**Protein content of human NK92 natural killer lymphoma cells with and without iron deprivation [1-425 of 7226]**

NK92 is a human cell line derived from a natural killer cell lymphoma. The cells were grown for 24 hours untreated or with either deferoxamine, a small-molecule iron chelator, or PPMX-T003, an antibody that blocks transferrin receptor 1, the main route by which cells take up iron, and then lysed whole. The profile combines these cultures, so it describes NK92 cells across untreated and iron-restricted conditions rather than a single condition.

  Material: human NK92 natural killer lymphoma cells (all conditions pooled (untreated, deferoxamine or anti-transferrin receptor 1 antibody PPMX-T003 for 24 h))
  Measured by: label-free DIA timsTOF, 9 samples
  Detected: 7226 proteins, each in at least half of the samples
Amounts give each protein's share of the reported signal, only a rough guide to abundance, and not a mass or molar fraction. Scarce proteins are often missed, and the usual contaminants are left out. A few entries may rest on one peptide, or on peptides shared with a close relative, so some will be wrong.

1. Q53HU8 (Vimentin); 0.39%
2. HIST1H4H (Histone H4); 0.35%
3. PSMB2 (Proteasome subunit beta type-2); 0.34%
4. G6PD (Glucose-6-phosphate 1-dehydrogenase); 0.31%
5. B4DVQ0 (cDNA FLJ58286, highly similar to Actin, cytoplasmic 2); 0.3%
6. NME1 (Nucleoside diphosphate kinase A); 0.3%
7. EEF2 (Elongation factor 2); 0.3%
8. H2AX (Histone H2AX); 0.3%
9. RDX (Radixin); 0.29%
10. PFN1 (Profilin-1); 0.28%
11. TUBA1C (Tubulin alpha-1C chain); 0.28%
12. YWHAZ (14-3-3 protein zeta/delta); 0.28%
13. HSP90AB1 (Heat shock protein HSP 90-beta); 0.27%
14. CLTC (Clathrin heavy chain 1); 0.27%
15. RPS7 (Small ribosomal subunit protein eS7); 0.27%
16. EIF3A (Eukaryotic translation initiation factor 3 subunit A); 0.26%
17. TPM4 (Tropomyosin 4); 0.26%
18. A4UCS8 (phosphopyruvate hydratase); 0.26%
19. GPI (Glucose-6-phosphate isomerase); 0.26%
20. EEF1G (Elongation factor 1-gamma); 0.26%
21. ENO2 (Gamma-enolase); 0.25%
22. B4DY90 (Tubulin beta chain); 0.25%
23. LCP1 (Plastin-2); 0.25%
24. RPL31 (Large ribosomal subunit protein eL31); 0.25%
25. H3-7 (Histone H3-7); 0.24%
26. LDHA (L-lactate dehydrogenase A chain); 0.24%
27. PRDX6 (Peroxiredoxin-6); 0.24%
28. RPS16 (Small ribosomal subunit protein uS9); 0.24%
29. CFL1 (Cofilin-1); 0.23%
30. HSPA8 (Heat shock cognate 71 kDa protein); 0.23%
31. SLC25A5 (ADP/ATP translocase 2); 0.22%
32. CLIC1 (Chloride intracellular channel protein 1); 0.22%
33. EEF1B2 (Elongation factor 1-beta); 0.22%
34. Q6LC01 (Tubulin beta chain); 0.22%
35. YWHAQ (14-3-3 protein theta); 0.22%
36. KPNB1 (Importin subunit beta-1); 0.21%
37. RPS18 (Small ribosomal subunit protein uS13); 0.21%
38. RPLP1 (Large ribosomal subunit protein P1); 0.21%
39. LDHB (L-lactate dehydrogenase B chain); 0.21%
40. HSP90AA1 (Heat shock protein HSP 90-alpha); 0.21%
41. HSPA9 (Heat shock protein family A (Hsp70) member 9); 0.21%
42. YARS1 (Tyrosine--tRNA ligase, cytoplasmic); 0.21%
43. EEF1A1 (Elongation factor 1-alpha); 0.2%
44. B3KS36 (Large ribosomal subunit protein uL3); 0.2%
45. CORO1A (Coronin-1A); 0.2%
46. RPS9 (Small ribosomal subunit protein uS4); 0.2%
47. RPS4X (Small ribosomal subunit protein eS4, X isoform); 0.2%
48. ACTN4 (Alpha-actinin-4); 0.2%
49. PGAM1 (Phosphoglycerate mutase 1); 0.2%
50. RPS27A (Ubiquitin-ribosomal protein eS31 fusion protein); 0.19%
51. H2BC12/H2BC12L/H2BC5/… (Histone H2B type 1-K); 0.19%
52. PPIA (Peptidyl-prolyl cis-trans isomerase A); 0.19%
53. TAGLN2 (Transgelin-2); 0.19%
54. Q2TSD0 (Glyceraldehyde-3-phosphate dehydrogenase); 0.19%
55. NME2P1 (Putative nucleoside diphosphate kinase); 0.19%
56. SNRPE (Small nuclear ribonucleoprotein E); 0.19%
57. PKM (Pyruvate kinase); 0.18%
58. HNRNPF (Heterogeneous nuclear ribonucleoprotein F); 0.18%
59. RPSA (Small ribosomal subunit protein uS2); 0.18%
60. RPL12 (Large ribosomal subunit protein uL11); 0.18%
61. HSPA2 (Heat shock-related 70 kDa protein 2); 0.18%
62. RPL23 (Large ribosomal subunit protein uL14); 0.18%
63. SNRPD3 (Small nuclear ribonucleoprotein Sm D3); 0.18%
64. RPS13 (Small ribosomal subunit protein uS15); 0.17%
65. RAB1A (Ras-related protein Rab-1A); 0.17%
66. RPL32 (Large ribosomal subunit protein eL32); 0.17%
67. RPS19 (Small ribosomal subunit protein eS19); 0.17%
68. NPM1 (Nucleophosmin); 0.17%
69. UBA1 (Ubiquitin-like modifier-activating enzyme 1); 0.17%
70. NAP1L4 (Nucleosome assembly protein 1-like 4); 0.17%
71. HNRNPK (Heterogeneous nuclear ribonucleoprotein K); 0.17%
72. YWHAE (14-3-3 protein epsilon); 0.17%
73. RAB10 (Ras-related protein Rab-10); 0.17%
74. XRCC6 (X-ray repair cross-complementing protein 6); 0.17%
75. STMN1 (Stathmin); 0.16%
76. HSPE1-MOB4 (10 kDa heat shock protein, mitochondrial); 0.16%
77. RPS29 (Small ribosomal subunit protein uS14); 0.16%
78. CALR (Calreticulin); 0.16%
79. PSME2 (Proteasome activator complex subunit 2); 0.16%
80. TUBA4A (Tubulin alpha chain); 0.16%
81. RPS10-NUDT3 (Small ribosomal subunit protein eS10); 0.16%
82. MDH2 (Malate dehydrogenase, mitochondrial); 0.16%
83. RPS6 (Small ribosomal subunit protein eS6); 0.16%
84. ALDOA (Fructose-bisphosphate aldolase A); 0.15%
85. RPL6 (Large ribosomal subunit protein eL6); 0.15%
86. MSN (Moesin); 0.15%
87. HSPH1 (Heat shock protein 105 kDa); 0.15%
88. PDIA3 (Protein disulfide-isomerase); 0.15%
89. B4DP06 (Bifunctional purine biosynthesis protein ATIC); 0.15%
90. RPL7A (Large ribosomal subunit protein eL8); 0.15%
91. DUT (Deoxyuridine 5'-triphosphate nucleotidohydrolase, mitochondrial); 0.15%
92. GARS1 (Glycine--tRNA ligase); 0.15%
93. SRSF1 (Serine/arginine-rich splicing factor 1); 0.15%
94. MYH9 (Myosin-9); 0.15%
95. RPL5 (Large ribosomal subunit protein uL18); 0.15%
96. HSPD1 (60 kDa heat shock protein, mitochondrial); 0.14%
97. GDI2 (Rab GDP dissociation inhibitor beta); 0.14%
98. CSK (Tyrosine-protein kinase CSK); 0.14%
99. RPS3A (Small ribosomal subunit protein eS1); 0.14%
100. RPS28 (Small ribosomal subunit protein eS28); 0.14%
101. PPP1CA (Serine/threonine-protein phosphatase PP1-alpha catalytic subunit); 0.14%
102. RPL18 (Large ribosomal subunit protein eL18); 0.14%
103. PPP2R1A (Protein phosphatase 2 scaffold subunit Aalpha); 0.14%
104. ANP32A (Acidic leucine-rich nuclear phosphoprotein 32 family member A); 0.14%
105. RPN1 (Dolichyl-diphosphooligosaccharide--protein glycosyltransferase subunit 1); 0.14%
106. HMGB2 (High mobility group protein B2); 0.14%
107. Q2QD09 (Triosephosphate isomerase); 0.14%
108. SERBP1 (SERPINE1 mRNA-binding protein 1); 0.13%
109. RPN2 (Dolichyl-diphosphooligosaccharide--protein glycosyltransferase subunit 2); 0.13%
110. RPLP0 (60S acidic ribosomal protein P0); 0.13%
111. RPL4 (Large ribosomal subunit protein uL4); 0.13%
112. LMNB1 (Lamin-B1); 0.13%
113. RAN (GTP-binding nuclear protein Ran); 0.13%
114. ACAT1 (Acetyl-CoA acetyltransferase, mitochondrial); 0.13%
115. MATR3 (Matrin 3); 0.13%
116. CCT2 (T-complex protein 1 subunit beta); 0.13%
117. ATP5F1B (ATP synthase F(1) complex subunit beta, mitochondrial); 0.13%
118. KHDRBS1 (KH domain-containing, RNA-binding, signal transduction-associated protein 1); 0.13%
119. CCT5 (T-complex protein 1 subunit epsilon); 0.13%
120. DHX9 (ATP-dependent RNA helicase A); 0.13%
121. SYNCRIP (Heterogeneous nuclear ribonucleoprotein Q); 0.13%
122. PAICS (Bifunctional phosphoribosylaminoimidazole carboxylase/phosphoribosylaminoimidazole succinocarboxamide synthetase); 0.13%
123. B3KUI1 (cDNA FLJ39956 fis, clone SPLEN2024990, highly similar to Plastin-2); 0.13%
124. B3KPZ8 (transketolase); 0.13%
125. RPS11 (Small ribosomal subunit protein uS17); 0.13%
126. B2M (Beta-2-microglobulin); 0.12%
127. RAP1A (Ras-related protein Rap-1A); 0.12%
128. GYG1 (Glycogenin-1); 0.12%
129. FAH (Fumarylacetoacetase); 0.12%
130. RPS14 (Small ribosomal subunit protein uS11); 0.12%
131. SSB (Lupus La protein); 0.12%
132. ENO1 (Alpha-enolase); 0.12%
133. PGK1 (Phosphoglycerate kinase 1); 0.12%
134. PTBP1 (Polypyrimidine tract-binding protein 1); 0.12%
135. STOML2 (Stomatin-like protein 2, mitochondrial); 0.12%
136. SFPQ (Splicing factor proline and glutamine rich); 0.12%
137. TPI1 (Triosephosphate isomerase); 0.12%
138. TMCO1 (Calcium load-activated calcium channel); 0.12%
139. SRP14 (Signal recognition particle 14 kDa protein); 0.12%
140. CPNE1 (Copine-1); 0.12%
141. RPS26 (40S ribosomal protein S26); 0.12%
142. CCT3 (T-complex protein 1 subunit gamma); 0.12%
143. GBP1 (Guanylate-binding protein 1); 0.12%
144. LGALS1 (Galectin-1); 0.11%
145. RPL21 (Large ribosomal subunit protein eL21); 0.11%
146. ANXA2 (Annexin A2); 0.11%
147. FLNA (Filamin-A); 0.11%
148. B4E022 (transketolase); 0.11%
149. OK/KNS-cl.6 (Ribosomal protein S2); 0.11%
150. RPS27 (Small ribosomal subunit protein eS27); 0.11%
151. RPS20 (Small ribosomal subunit protein uS10); 0.11%
152. RPL8 (Large ribosomal subunit protein uL2); 0.11%
153. GZMA (Granzyme A); 0.11%
154. DDX39A (ATP-dependent RNA helicase DDX39A); 0.11%
155. PTMA (Prothymosin alpha); 0.11%
156. RPL28 (Large ribosomal subunit protein eL28); 0.11%
157. LSP1 (Lymphocyte-specific protein 1); 0.11%
158. EIF4G2 (Eukaryotic translation initiation factor 4 gamma 2); 0.11%
159. HNRNPU (Heterogeneous nuclear ribonucleoprotein U); 0.11%
160. H2AC11/H2AC7/H2AC20/… (Histone H2A type 1); 0.11%
161. RPS12 (Small ribosomal subunit protein eS12); 0.11%
162. A8K3K1 (Actin, alpha cardiac muscle 1); 0.11%
163. IPO5 (Importin-5); 0.11%
164. YWHAB (14-3-3 protein beta/alpha); 0.11%
165. EIF4A1 (Eukaryotic initiation factor 4A-I); 0.11%
166. PABPC4 (Polyadenylate-binding protein); 0.11%
167. RNF213 (Ring finger protein 213); 0.11%
168. ANXA6 (Annexin A6); 0.11%
169. HSPA5 (Endoplasmic reticulum chaperone BiP); 0.11%
170. YWHAH (14-3-3 protein eta); 0.11%
171. MCM3 (DNA replication licensing factor MCM3); 0.11%
172. Q59GF8 (Heat shock 70 kDa protein 4); 0.11%
173. AHSA1 (Activator of 90 kDa heat shock protein ATPase homolog 1); 0.11%
174. CCT4 (T-complex protein 1 subunit delta); 0.1%
175. FERMT3 (FERM domain containing kindlin 3); 0.1%
176. H3BN98 (40S ribosomal protein S15a); 0.1%
177. IPO7 (Importin-7); 0.1%
178. SLC3A2 (Amino acid transporter heavy chain SLC3A2); 0.1%
179. ATP5PO (ATP synthase peripheral stalk subunit OSCP, mitochondrial); 0.1%
180. RPLP2 (Large ribosomal subunit protein P2); 0.1%
181. HYOU1 (Hypoxia up-regulated protein 1); 0.1%
182. RPL26 (Large ribosomal subunit protein uL24); 0.1%
183. CANX (Calnexin); 0.1%
184. VIM (Vimentin); 0.099%
185. ATP5F1A (ATP synthase F(1) complex subunit alpha, mitochondrial); 0.099%
186. P4HB (Protein disulfide-isomerase); 0.099%
187. HNRNPA2B1 (Heterogeneous nuclear ribonucleoproteins A2/B1); 0.099%
188. NAP1L1 (Nucleosome assembly protein 1 like 1); 0.098%
189. NCL (Nucleolin); 0.098%
190. KPNA2 (Importin subunit alpha-1); 0.098%
191. PSMB3 (Proteasome subunit beta type-3); 0.098%
192. APEX1 (DNA repair nuclease/redox regulator APEX1); 0.097%
193. CCT7 (T-complex protein 1 subunit eta); 0.096%
194. MCM6 (DNA replication licensing factor MCM6); 0.096%
195. PLEKHF1 (Pleckstrin homology domain-containing family F member 1); 0.096%
196. LAMP2 (Lysosome-associated membrane glycoprotein 2); 0.096%
197. PTGES3 (Prostaglandin E synthase 3); 0.096%
198. ESYT1 (Extended synaptotagmin-1); 0.096%
199. CAND1 (Cullin-associated NEDD8-dissociated protein 1); 0.096%
200. RPL17 (Large ribosomal subunit protein uL22); 0.095%
201. XRCC5 (X-ray repair cross-complementing protein 5); 0.095%
202. GRWD1 (Glutamate-rich WD repeat-containing protein 1); 0.095%
203. DRG1 (Developmentally-regulated GTP-binding protein 1); 0.094%
204. PGD (6-phosphogluconate dehydrogenase, decarboxylating); 0.093%
205. RPL9 (Large ribosomal subunit protein uL6); 0.092%
206. MCM4 (DNA replication licensing factor MCM4); 0.092%
207. ACAA2 (3-ketoacyl-CoA thiolase, mitochondrial); 0.091%
208. HSP90B1 (Endoplasmin); 0.091%
209. YWHAG (14-3-3 protein gamma); 0.091%
210. PRKDC (DNA-dependent protein kinase catalytic subunit); 0.091%
211. ACTR3 (Actin-related protein 3); 0.091%
212. AIMP2 (Aminoacyl tRNA synthase complex-interacting multifunctional protein 2); 0.09%
213. NME1-NME2 (Nucleoside diphosphate kinase); 0.09%
214. PHB2 (Prohibitin-2); 0.089%
215. SARS1 (serine--tRNA ligase); 0.089%
216. CAB39 (Calcium-binding protein 39); 0.089%
217. DDX17 (Probable ATP-dependent RNA helicase DDX17); 0.088%
218. ARHGDIA (Rho GDP-dissociation inhibitor 1); 0.088%
219. PSMA4 (Proteasome subunit alpha type-4); 0.088%
220. RPA3 (Replication protein A 14 kDa subunit); 0.087%
221. TPM3 (Tropomyosin 3 isoform 1); 0.087%
222. B4DJQ8 (Dipeptidyl peptidase 1); 0.087%
223. RUVBL1 (RuvB-like 1); 0.087%
224. GLRX3 (Glutaredoxin-3); 0.086%
225. SF3B3 (Splicing factor 3B subunit 3); 0.086%
226. HSPE1 (10 kDa heat shock protein, mitochondrial); 0.085%
227. HSP90B2P (Putative endoplasmin-like protein); 0.085%
228. EIF4A3 (Eukaryotic initiation factor 4A-III); 0.085%
229. MAT2A (S-adenosylmethionine synthase isoform type-2); 0.084%
230. TIMM50 (Mitochondrial import inner membrane translocase subunit TIM50); 0.084%
231. PRDX3 (Thioredoxin-dependent peroxide reductase, mitochondrial); 0.084%
232. YBX1 (Y-box-binding protein 1); 0.084%
233. ARPC4 (Actin-related protein 2/3 complex subunit 4); 0.084%
234. PSME3 (Proteasome activator complex subunit 3); 0.083%
235. PSMC3 (26S proteasome regulatory subunit 6A); 0.083%
236. RPS5 (Small ribosomal subunit protein uS7); 0.083%
237. DKFZp686C17209 (Uncharacterized protein DKFZp686C17209); 0.083%
238. BLMH (Bleomycin hydrolase); 0.083%
239. SLC1A5 (Neutral amino acid transporter B(0)); 0.083%
240. CYCS (Cytochrome c); 0.082%
241. RBBP7 (Histone-binding protein RBBP7); 0.082%
242. ETFA (Electron transfer flavoprotein subunit alpha, mitochondrial); 0.082%
243. RPL7 (Large ribosomal subunit protein uL30); 0.082%
244. PABPC1 (Polyadenylate-binding protein 1); 0.082%
245. Q8IWP6 (Tubulin beta chain); 0.082%
246. SH2D1A (SH2 domain-containing protein 1A); 0.081%
247. U2AF2 (Splicing factor U2AF 65 kDa subunit); 0.081%
248. ANP32E (Acidic leucine-rich nuclear phosphoprotein 32 family member E); 0.081%
249. RPS24 (Small ribosomal subunit protein eS24); 0.081%
250. PCBP2 (Poly(rC)-binding protein 2); 0.081%
251. ACLY (ATP-citrate synthase); 0.08%
252. AHCY (Adenosylhomocysteinase); 0.08%
253. ATP5MF-PTCD1 (ATP5MF-PTCD1 readthrough); 0.079%
254. STIP1 (Stress-induced-phosphoprotein 1); 0.079%
255. RARS1 (Arginine--tRNA ligase, cytoplasmic); 0.079%
256. MCM7 (DNA replication licensing factor MCM7); 0.079%
257. COPG2 (Coatomer subunit gamma-2); 0.079%
258. ANXA5 (Annexin A5); 0.079%
259. API5 (Apoptosis inhibitor 5); 0.078%
260. SSR4 (Translocon-associated protein subunit delta); 0.078%
261. PSMD12 (26S proteasome non-ATPase regulatory subunit 12); 0.078%
262. CAP1 (Adenylyl cyclase-associated protein 1); 0.077%
263. IPO4 (Importin-4); 0.077%
264. EIF3I (Eukaryotic translation initiation factor 3 subunit I); 0.077%
265. ERP29 (Endoplasmic reticulum resident protein 29); 0.077%
266. FASN (Fatty acid synthase); 0.077%
267. DDX5 (Probable ATP-dependent RNA helicase DDX5); 0.077%
268. VCP (Transitional endoplasmic reticulum ATPase); 0.077%
269. PDIA4 (Protein disulfide-isomerase A4); 0.076%
270. HNRNPM (Heterogeneous nuclear ribonucleoprotein M); 0.076%
271. XPO1 (Exportin-1); 0.076%
272. SLC25A3 (Solute carrier family 25 member 3); 0.075%
273. SERPINB1 (Leukocyte elastase inhibitor); 0.075%
274. B2R5B6 (Histone H2A); 0.075%
275. ARHGDIB (Rho GDP-dissociation inhibitor 2); 0.075%
276. CNDP2 (Cytosolic non-specific dipeptidase); 0.074%
277. NEDD8 (Ubiquitin-like protein NEDD8); 0.074%
278. CXXC1 (CXXC-type zinc finger protein 1); 0.074%
279. DDOST (Dolichyl-diphosphooligosaccharide--protein glycosyltransferase 48 kDa subunit); 0.074%
280. USP39 (Ubiquitin carboxyl-terminal hydrolase 39); 0.073%
281. PRDX5 (Peroxiredoxin-5, mitochondrial); 0.073%
282. RPL35A (Large ribosomal subunit protein eL33); 0.073%
283. MDH1 (Malate dehydrogenase, cytoplasmic); 0.073%
284. SNRPD1 (Small nuclear ribonucleoprotein Sm D1); 0.073%
285. OSTC (Oligosaccharyltransferase complex subunit OSTC); 0.073%
286. CCT6A (T-complex protein 1 subunit zeta); 0.072%
287. IDH2 (Isocitrate dehydrogenase [NADP], mitochondrial); 0.072%
288. USP11 (Ubiquitin carboxyl-terminal hydrolase 11); 0.072%
289. PDIA6 (Protein disulfide-isomerase A6); 0.072%
290. RPL10 (Large ribosomal subunit protein uL16); 0.072%
291. HMGB1 (High mobility group protein B1); 0.072%
292. PSMD3 (26S proteasome non-ATPase regulatory subunit 3); 0.072%
293. RRM2 (Ribonucleoside-diphosphate reductase subunit M2); 0.071%
294. NACA (Nascent polypeptide-associated complex subunit alpha, muscle-specific form); 0.071%
295. ALYREF (THO complex subunit 4); 0.071%
296. TUBA1A (Tubulin alpha-1A chain); 0.071%
297. ATP5PB (ATP synthase peripheral stalk subunit b, mitochondrial); 0.071%
298. CSE1L (Exportin-2); 0.071%
299. ACSL3 (Fatty acid CoA ligase Acsl3); 0.071%
300. ANP32B (Acidic leucine-rich nuclear phosphoprotein 32 family member B); 0.071%
301. H1-2 (Histone H1.2); 0.07%
302. HCLS1 (Hematopoietic lineage cell-specific protein); 0.07%
303. RPL13 (Large ribosomal subunit protein eL13); 0.07%
304. CCT8 (T-complex protein 1 subunit theta); 0.07%
305. SNRPB2 (U2 small nuclear ribonucleoprotein B''); 0.07%
306. UBE2N (Ubiquitin-conjugating enzyme E2 N); 0.07%
307. CMPK1 (UMP-CMP kinase); 0.069%
308. B4DVJ0 (Glucose-6-phosphate isomerase); 0.069%, seen in 5 of 9
309. RPL15 (Large ribosomal subunit protein eL15); 0.069%
310. KHSRP (Far upstream element-binding protein 2); 0.069%
311. SEPTIN2 (Septin-2); 0.069%
312. RPL37A (Large ribosomal subunit protein eL43); 0.069%
313. NAE1 (NEDD8-activating enzyme E1 regulatory subunit); 0.068%
314. GCN1 (Stalled ribosome sensor GCN1); 0.068%
315. RPL10A (Large ribosomal subunit protein uL1); 0.068%
316. RPL27 (Large ribosomal subunit protein eL27); 0.068%
317. GART (Trifunctional purine biosynthetic protein adenosine-3); 0.067%
318. RAB8A (Ras-related protein Rab-8A); 0.067%
319. SLC29A1 (Equilibrative nucleoside transporter 1); 0.066%
320. GSTO1 (Glutathione S-transferase omega-1); 0.066%
321. HNRNPA1 (Heterogeneous nuclear ribonucleoprotein A1); 0.066%
322. NONO (Non-POU domain-containing octamer-binding protein); 0.066%
323. EBP (3-beta-hydroxysteroid-Delta(8),Delta(7)-isomerase); 0.065%
324. KARS1 (Lysine--tRNA ligase); 0.065%
325. DDX21 (Nucleolar RNA helicase 2); 0.065%
326. MOGS (Mannosyl-oligosaccharide glucosidase); 0.065%
327. TCP1 (T-complex protein 1 subunit alpha); 0.065%
328. IFI16 (Gamma-interferon-inducible protein 16); 0.065%
329. EIF3B (Eukaryotic translation initiation factor 3 subunit B); 0.064%
330. UBE2L3 (Ubiquitin-conjugating enzyme E2 L3); 0.063%
331. ACOT7 (Cytosolic acyl coenzyme A thioester hydrolase); 0.063%
332. HNRNPC (Heterogeneous nuclear ribonucleoproteins C1/C2); 0.063%
333. SF3B1 (Splicing factor 3B subunit 1); 0.063%
334. GNB2 (Guanine nucleotide-binding protein G(I)/G(S)/G(T) subunit beta-2); 0.063%
335. GOT1 (Aspartate aminotransferase, cytoplasmic); 0.063%
336. ERAP1 (Aminopeptidase); 0.062%
337. MARS1 (Methionine--tRNA ligase, cytoplasmic); 0.062%
338. DHX15 (ATP-dependent RNA helicase DHX15); 0.062%
339. TOMM40 (Mitochondrial import receptor subunit TOM40 homolog); 0.062%
340. TUBB3 (Tubulin beta-3 chain); 0.062%
341. HAT1 (Histone acetyltransferase type B catalytic subunit); 0.062%
342. CAD (Multifunctional protein CAD); 0.062%
343. RPL24 (Large ribosomal subunit protein eL24); 0.062%
344. PAFAH1B2 (Platelet-activating factor acetylhydrolase IB subunit alpha2); 0.062%
345. HNRNPH1 (Heterogeneous nuclear ribonucleoprotein H); 0.061%
346. TAP1 (Antigen peptide transporter 1); 0.061%
347. HNRNPD (Heterogeneous nuclear ribonucleoprotein D0); 0.061%
348. PRMT1 (Protein arginine N-methyltransferase 1); 0.061%
349. PA2G4 (Proliferation-associated protein 2G4); 0.061%
350. AARS1 (Alanine--tRNA ligase, cytoplasmic); 0.061%
351. SAMHD1 (Deoxynucleoside triphosphate triphosphohydrolase SAMHD1); 0.06%
352. GNAI3 (Guanine nucleotide-binding protein G(i) subunit alpha-3); 0.06%
353. CTSD (Cathepsin D); 0.06%
354. RACK1 (Small ribosomal subunit protein RACK1); 0.06%
355. MYO1F (Unconventional myosin-If); 0.06%
356. PFDN6 (Prefoldin subunit 6); 0.06%
357. CSTF3 (Cleavage stimulation factor subunit 3); 0.06%
358. LRRC59 (Leucine-rich repeat-containing protein 59); 0.06%
359. CUTA (Protein CutA); 0.06%
360. FARSB (Phenylalanine--tRNA ligase beta subunit); 0.059%
361. SCAF8 (SR-related and CTD-associated factor 8); 0.059%
362. RPL23A (Large ribosomal subunit protein uL23); 0.059%
363. CDC42 (Cell division control protein 42 homolog); 0.059%
364. A8K7N0 (Large ribosomal subunit protein eL14); 0.059%
365. VDAC1 (Non-selective voltage-gated ion channel VDAC1); 0.059%
366. RPL36AL (Ribosomal protein eL42-like); 0.059%
367. B4E2L0 (cAMP-dependent protein kinase); 0.059%
368. PHB1 (Prohibitin 1); 0.059%
369. PLPBP (Pyridoxal phosphate homeostasis protein); 0.059%
370. MYL12B/MYL12A (Myosin regulatory light chain 12B); 0.059%
371. TPM3-ROS1 (Tyrosine-protein kinase receptor); 0.059%
372. APRT (Adenine phosphoribosyltransferase); 0.058%
373. DNAJB1 (DnaJ homolog subfamily B member 1); 0.058%
374. ACAT2 (Acetyl-CoA acetyltransferase, cytosolic); 0.058%
375. ARHGAP1 (Rho GTPase-activating protein 1); 0.058%
376. AKR1A1 (Aldo-keto reductase family 1 member A1); 0.058%
377. HLA-B (HLA class I histocompatibility antigen, B alpha chain); 0.058%
378. HNRNPH3 (Heterogeneous nuclear ribonucleoprotein H3); 0.058%
379. PSMB10 (Proteasome subunit beta type-10); 0.058%
380. EIF5 (Eukaryotic translation initiation factor 5); 0.058%
381. RAD23B (UV excision repair protein RAD23 homolog B); 0.058%
382. CBX3 (Chromobox protein homolog 3); 0.057%
383. GSTP1 (Glutathione S-transferase P); 0.057%
384. H1-5 (Histone H1.5); 0.057%
385. HARS1 (Histidine--tRNA ligase, cytoplasmic); 0.057%
386. CDC37 (Hsp90 co-chaperone Cdc37); 0.057%
387. Q5D1D5 (Guanylate binding protein 1); 0.057%
388. H2BC20P/H2BC19P (Putative histone H2B type 2-C); 0.057%
389. ARPC1B (Actin-related protein 2/3 complex subunit 1B); 0.057%
390. EIF2S1 (Eukaryotic translation initiation factor 2 subunit 1); 0.057%
391. LONP1 (Lon protease homolog, mitochondrial); 0.056%
392. HK1 (Hexokinase-1); 0.056%
393. RO60 (RNA-binding protein RO60); 0.056%
394. OSTF1 (Osteoclast-stimulating factor 1); 0.056%
395. PNP (Purine nucleoside phosphorylase); 0.056%
396. WDR1 (WD repeat domain 1); 0.056%
397. NUP62 (Nuclear pore glycoprotein p62); 0.056%
398. SNRPGP15/SNRPG (Putative small nuclear ribonucleoprotein G-like protein 15); 0.056%
399. PFDN5 (Prefoldin subunit 5); 0.056%
400. MCM5 (DNA replication licensing factor MCM5); 0.056%
401. ERAP2 (Endoplasmic reticulum aminopeptidase 2); 0.055%
402. GANAB (Glucosidase II alpha subunit); 0.055%
403. ANXA11 (Annexin A11); 0.055%
404. PSMC4 (26S proteasome regulatory subunit 6B); 0.055%
405. RPS8 (Small ribosomal subunit protein eS8); 0.055%
406. MIF (Macrophage migration inhibitory factor); 0.055%
407. I1SRC5 (small monomeric GTPase); 0.054%
408. UBE2L6 (Ubiquitin/ISG15-conjugating enzyme E2 L6); 0.054%
409. ATIC (Bifunctional purine biosynthesis protein ATIC); 0.054%
410. ATP5F1C (ATP synthase F(1) complex subunit gamma, mitochondrial); 0.054%
411. EIF4H (Eukaryotic translation initiation factor 4H); 0.054%
412. SAAL1 (Protein SAAL1); 0.054%
413. IQGAP1 (Ras GTPase-activating-like protein IQGAP1); 0.054%
414. CAPZA1 (F-actin-capping protein subunit alpha-1); 0.054%
415. IMMT (MICOS complex subunit MIC60); 0.054%
416. RBBP4 (Histone-binding protein RBBP4); 0.054%
417. GIMAP4 (GTPase IMAP family member 4); 0.054%
418. RUVBL2 (RuvB-like 2); 0.054%
419. RPL11 (Large ribosomal subunit protein uL5); 0.054%
420. MCM2 (DNA replication licensing factor MCM2); 0.054%
421. FBL (rRNA 2'-O-methyltransferase fibrillarin); 0.054%
422. RETSAT (All-trans-retinol 13,14-reductase); 0.054%
423. TPT1 (Translationally-controlled tumor protein); 0.054%
424. NCAPD2 (Condensin complex subunit 1); 0.054%
425. PRKCSH (Glucosidase 2 subunit beta); 0.053%

The most abundant proteins are the usual core of a proliferating cell: cytoskeletal proteins (vimentin, actin, tubulins, profilin-1, cofilin-1), translation elongation factors, ribosomal proteins, chaperones and glycolytic enzymes. Plastin-2 and coronin-1A, actin-binding proteins typical of white blood cells, also rank near the top, which fits the lymphoid origin of the line.